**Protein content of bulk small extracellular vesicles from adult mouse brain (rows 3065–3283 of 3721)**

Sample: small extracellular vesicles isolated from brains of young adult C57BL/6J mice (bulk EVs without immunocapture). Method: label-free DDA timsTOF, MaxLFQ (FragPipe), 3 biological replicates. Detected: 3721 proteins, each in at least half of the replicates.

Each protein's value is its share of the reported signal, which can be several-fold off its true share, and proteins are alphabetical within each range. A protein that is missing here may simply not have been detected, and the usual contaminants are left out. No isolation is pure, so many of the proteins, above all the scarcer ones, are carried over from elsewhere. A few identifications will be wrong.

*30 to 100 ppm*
• Alanyl-tRNA editing protein Aarsd1 (Aarsd1)
• ATP-binding cassette sub-family C member 4 (Abcc4)
• Costars family protein ABRACL (Abracl)
• Acyl-coenzyme A thioesterase 8 (Acot8)
• Activin receptor type-1 (Acvr1)
• Adiponectin (Adipoq)
• Axin interactor, dorsalization-associated protein (Aida)
• AH receptor-interacting protein (Aip)
• RAC-gamma serine/threonine-protein kinase (Akt3)
• Methylmalonate-semialdehyde/malonate-semialdehyde dehydrogenase [acylating], mitochondrial (Aldh6a1)
• Alpha-methylacyl-CoA racemase (Amacr)
• Ankyrin-1 (Ank1)
• Anoctamin-6 (Ano6)
• Acylamino-acid-releasing enzyme (Apeh)
• ADP-ribosylation factor GTPase-activating protein 1 (Arfgap1)
• Brefeldin A-inhibited guanine nucleotide-exchange protein 3 (Arfgef3)
• Arfaptin-1 (Arfip1)
• Rho guanine nucleotide exchange factor 18 (Arhgef18)
• Rho guanine nucleotide exchange factor 5 (Arhgef5)
• ADP-ribosylation factor-like protein 15 (Arl15)
• ADP-ribosylation factor-like protein 6 (Arl6)
• Outer mitochondrial transmembrane helix translocase (Atad1)
• Sarcoplasmic/endoplasmic reticulum calcium ATPase 1 (Atp2a1)
• Transcriptional regulator ATRX (Atrx)
• BAG family molecular chaperone regulator 5 (Bag5)
• Flavin reductase (NADPH) (Blvrb)
• Bone morphogenetic protein 3 (Bmp3)
• Serine/threonine-protein kinase BRSK1 (Brsk1)
• eIF5-mimic protein 2 (Bzw1)
• Phospholipid transfer protein C2CD2L (C2cd2l)
• Voltage-dependent N-type calcium channel subunit alpha-1B (Cacna1b)
• Voltage-dependent L-type calcium channel subunit beta-3 (Cacnb3)
• Caprin-1 (Caprin1)
• Histone-arginine methyltransferase CARM1 (Carm1)
• Cocaine- and amphetamine-regulated transcript protein (Cartpt)
• Caspase-3 (Casp3)
• E3 ubiquitin-protein ligase CBL (Cbl)
• Cystathionine beta-synthase (Cbs)
• Cell division cycle protein 16 homolog (Cdc16)
• Centromere protein V (Cenpv)
• Centrin-2 (Cetn2)
• Claudin-12 (Cldn12)
• Battenin (Cln3)
• Clustered mitochondria protein homolog (Cluh)
• Protein canopy homolog 4 (Cnpy4)
• Cochlin (Coch)
• Peroxisomal carnitine O-octanoyltransferase (Crot)
• Cytochrome P450 2J6 (Cyp2j6)
• Diacylglycerol lipase-alpha (Dagla)
• Small ribosomal subunit protein mS29 (Dap3)
• Dynactin subunit 6 (Dctn6)
• ATP-dependent RNA helicase DDX1 (Ddx1)
• 2,4-dienoyl-CoA reductase [(3E)-enoyl-CoA-producing], mitochondrial (Decr1)
• Dehydrogenase/reductase SDR family member 1 (Dhrs1)
• Developmentally-regulated GTP-binding protein 1 (Drg1)
• Receptor-binding cancer antigen expressed on SiSo cells (Ebag9)
• Eukaryotic translation initiation factor 3 subunit F (Eif3f)
• Eukaryotic translation initiation factor 4H (Eif4h)
• Eukaryotic translation initiation factor 5 (Eif5)
• Elongin-A (Eloa)
• Elongator complex protein 2 (Elp2)
• Ectonucleoside triphosphate diphosphohydrolase 5 (Entpd5)
• Epidermal growth factor receptor substrate 15 (Eps15)
• Epidermal growth factor receptor kinase substrate 8-like protein 1 (Eps8l1)
• Endoplasmic reticulum aminopeptidase 1 (Erap1)
• Protein EVI2A (Evi2a)
• Acyl-CoA 6-desaturase (Fads2)
• Membrane protein FAM174A (Fam174a)
• RNA 2'-O-methyltransferase FBLL1 (Fbll1)
• Fibulin-1 (Fbln1)
• F-box only protein 6 (Fbxo6)
• Peptidyl-prolyl cis-trans isomerase FKBP1B (Fkbp1b)
• Protein farnesyltransferase/geranylgeranyltransferase type-1 subunit alpha (Fnta)
• Protein furry homolog (Fry)
• Plasma alpha-L-fucosidase (Fuca2)
• Cyclin-G-associated kinase (Gak)
• Trifunctional purine biosynthetic protein adenosine-3 (Gart)
• Glycerophosphoinositol inositolphosphodiesterase GDPD2 (Gdpd2)
• Glycosylated lysosomal membrane protein (Glmp)
• Glycine receptor subunit alpha-2 (Glra2)
• Glutaredoxin-3 (Glrx3)
• GMP reductase 2 (Gmpr2)
• Protein GOLM2 (Golm2)
• G-protein coupled receptor 26 (Gpr26)
• Glyoxylate reductase/hydroxypyruvate reductase (Grhpr)
• H-2 class I histocompatibility antigen, D-B alpha chain (H2-D1)
• H-2 class I histocompatibility antigen, K-B alpha chain (H2-K1)
• Very-long-chain (3R)-3-hydroxyacyl-CoA dehydratase 2 (Hacd2)
• Histidine ammonia-lyase (Hal)
• Probable E3 ubiquitin-protein ligase HERC4 (Herc4)
• Huntingtin-interacting protein 1-related protein (Hip1r)
• Histamine N-methyltransferase (Hnmt)
• Heterogeneous nuclear ribonucleoprotein U-like protein 1 (Hnrnpul1)
• Serine protease HTRA1 (Htra1)
• Insulin-like growth factor-binding protein 5 (Igfbp5)
• Interleukin-6 receptor subunit beta (Il6st)
• Scaffold protein ILK (Ilk)
• Immunoglobulin superfamily containing leucine-rich repeat protein 2 (Islr2)
• Isochorismatase domain-containing protein 2A (Isoc2a)
• Junctional adhesion molecule B (Jam2)
• Kelch repeat and BTB domain-containing protein 11 (Kbtbd11)
• Voltage-gated potassium channel KCNC2 (Kcnc2)
• Kv channel-interacting protein 4 (Kcnip4)
• Potassium channel subfamily K member 2 (Kcnk2)
• Potassium channel subfamily T member 2 (Kcnt2)
• Laminin subunit gamma-1 (Lamc1)
• Leucine-rich repeat and immunoglobulin-like domain-containing nogo receptor-interacting protein 3 (Lingo3)
• Lipase maturation factor 1 (Lmf1)
• Lysophospholipid acyltransferase LPCAT4 (Lpcat4)
• Leucine-rich repeat-containing protein 4C (Lrrc4c)
• Ly6/PLAUR domain-containing protein 1 (Lypd1)
• Acyl-protein thioesterase 1 (Lypla1)
• Mitogen-activated protein kinase kinase kinase 5 (Map3k5)
• Microtubule-associated serine/threonine-protein kinase 3 (Mast3)
• Methylcrotonoyl-CoA carboxylase beta chain, mitochondrial (Mccc2)
• Major facilitator superfamily domain-containing protein 10 (Mfsd10)
• Major facilitator superfamily domain-containing protein 3 (Mfsd3)
• Neprilysin (Mme)
• Mitochondrial pyruvate carrier 2 (Mpc2)
• Large ribosomal subunit protein bL9m (Mrpl9)
• Large ribosomal subunit protein mL66 (Mrps18a)
• Small ribosomal subunit protein mS25 (Mrps25)
• Metaxin-2 (Mtx2)
• Myosin-4 (Myh4)
• N-acetyl-D-glucosamine kinase (Nagk)
• NADH dehydrogenase [ubiquinone] 1 beta subcomplex subunit 11, mitochondrial (Ndufb11)
• NADH dehydrogenase [ubiquinone] iron-sulfur protein 8, mitochondrial (Ndufs8)
• Neuropilin and tolloid-like protein 2 (Neto2)
• Omega-amidase NIT2 (Nit2)
• Probable aminopeptidase NPEPL1 (Npepl1)
• NAD(P)H dehydrogenase [quinone] 1 (Nqo1)
• Ribosyldihydronicotinamide dehydrogenase [quinone] (Nqo2)
• Nuclear receptor-binding protein 2 (Nrbp2)
• Nardilysin (Nrdc)
• Cytosolic purine 5'-nucleotidase (Nt5c2)
• Opalin (Opalin)
• Nociceptin receptor (Oprl1)
• Protein OSCP1 (Oscp1)
• Osteoclast-stimulating factor 1 (Ostf1)
• Phosphofurin acidic cluster sorting protein 2 (Pacs2)
• Polyadenylate-binding protein-interacting protein 1 (Paip1)
• PALM2-AKAP2 fusion protein (Pakap)
• Pyruvate carboxylase, mitochondrial (Pc)
• Protein piccolo (Pclo)
• Prefoldin subunit 2 (Pfdn2)
• Phosphoglycerate kinase 2 (Pgk2)
• Phosphatidylinositol 3-kinase catalytic subunit type 3 (Pik3c3)
• 1-phosphatidylinositol 4,5-bisphosphate phosphodiesterase gamma-1 (Plcg1)
• Pleckstrin homology domain-containing family O member 2 (Plekho2)
• Phospholipid phosphatase 4 (Plpp4)
• DNA-directed RNA polymerases I, II, and III subunit RPABC3 (Polr2h)
• Protein phosphatase 1 regulatory subunit 21 (Ppp1r21)
• Presenilin-2 (Psen2)
• Proteasome assembly chaperone 1 (Psmg1)
• Phosphatidylinositol 3,4,5-trisphosphate 3-phosphatase and dual-specificity protein phosphatase PTEN (Pten)
• Phosphatidylglycerophosphatase and protein-tyrosine phosphatase 1 (Ptpmt1)
• 6-pyruvoyl tetrahydrobiopterin synthase (Pts)
• Glycogen phosphorylase, liver form (Pygl)
• Protein C1orf43 homolog (Q8R092)
• Glutaminyl-peptide cyclotransferase-like protein (Qpctl)
• Regulator of G-protein signaling 8 (Rgs8)
• Rho-related GTP-binding protein RhoQ (Rhoq)
• Small ribosomal subunit protein uS12 (Rps23)
• Regulatory-associated protein of mTOR (Rptor)
• RNA transcription, translation and transport factor protein (RTRAF)
• RWD domain-containing protein 1 (Rwdd1)
• Syndecan-3 (Sdc3)
• Protein transport protein Sec61 subunit alpha isoform 2 (Sec61a2)
• Translocation protein SEC63 homolog (Sec63)
• Semaphorin-4D (Sema4d)
• Alpha-1-antitrypsin 1-2 (Serpina1b)
• Alpha-1-antitrypsin 1-5 (Serpina1e)
• SH3 domain-binding glutamic acid-rich-like protein 2 (Sh3bgrl2)
• Endophilin-A3 (Sh3gl3)
• Superkiller complex protein 8 (Skic8)
• Natural resistance-associated macrophage protein 2 (Slc11a2)
• Urea transporter 1 (Slc14a1)
• Sialin (Slc17a5)
• Excitatory amino acid transporter 4 (Slc1a6)
• Mitochondrial outer membrane protein SLC25A46 (Slc25a46)
• Solute carrier family 35 member D3 (Slc35d3)
• Solute carrier family 35 member G2 (Slc35g2)
• Sodium-coupled neutral amino acid transporter 7 (Slc38a7)
• Large neutral amino acids transporter small subunit 4 (Slc43a2)
• Solute carrier organic anion transporter family member 3A1 (Slco3a1)
• Slit homolog 1 protein (Slit1)
• SLIT and NTRK-like protein 1 (Slitrk1)
• Sphingomyelin phosphodiesterase (Smpd1)
• Sterol O-acyltransferase 1 (Soat1)
• STARD3 N-terminal-like protein (Stard3nl)
• TBC1 domain family member 13 (Tbc1d13)
• Tubulin-specific chaperone E (Tbce)
• Teneurin-1 (Tenm1)
• Rho guanine nucleotide exchange factor TIAM2 (Tiam2)
• Metalloproteinase inhibitor 3 (Timp3)
• BOS complex subunit TMEM147 (Tmem147)
• Insulin-like growth factor-binding protein 3 receptor (Tmem219)
• Transmembrane protein 41A (Tmem41a)
• Transmembrane protein 59 (Tmem59)
• Transmembrane protein 74 (Tmem74)
• Toll-interacting protein (Tollip)
• Trafficking protein particle complex subunit 9 (Trappc9)
• tRNA (adenine(58)-N(1))-methyltransferase catalytic subunit TRMT61A (Trmt61a)
• Transient receptor potential cation channel subfamily M member 3 (Trpm3)
• Translin-associated protein X (Tsnax)
• Thiosulfate sulfurtransferase (Tst)
• Tetratricopeptide repeat protein 39B (Ttc39b)
• Tetratricopeptide repeat protein 9B (Ttc9b)
• Thioredoxin domain-containing protein 15 (Txndc15)
• Ubiquilin-4 (Ubqln4)
• Vang-like protein 2 (Vangl2)
• Vacuole membrane protein 1 (Vmp1)
• Vacuolar protein sorting-associated protein 11 homolog (Vps11)
• Vacuolar protein sorting-associated protein 18 homolog (Vps18)
• Vacuolar protein-sorting-associated protein 25 (Vps25)
• WD repeat-containing protein 47 (Wdr47)
• Protein wntless homolog (Wls)
• Palmitoyltransferase ZDHHC23 (Zdhhc23)
• Protein ZNF365 (Znf365)